phosphoenolpyruvate carboxykinase (GTP) (pck2), Danio rerio

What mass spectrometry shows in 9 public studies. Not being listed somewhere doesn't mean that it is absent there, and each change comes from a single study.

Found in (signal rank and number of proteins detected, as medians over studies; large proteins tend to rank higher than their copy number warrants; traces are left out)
liver | no. 8 of 3000 (2 studies, 5 to 12)
gut | no. 100 of 480 (1 study)
testis | no. 170 of 1100 (1 study)
larval trunk | no. 480 of 5700 (1 study)
gastrointestinal tract | no. 510 of 1700 (1 study)
PAC2 cells | no. 1800 of 6400 (1 study)
embryo | no. 1100 of 1500 (1 study)
sperm | no. 2100 of 4700 (1 study)
atrium | no. 3100 of 5300 (1 study)

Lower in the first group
zebrafish PAC2 embryonic cell line cultured cells; day 28 (late stationary phase) vs day 4 (early exponential phase): 1.7x (n=3)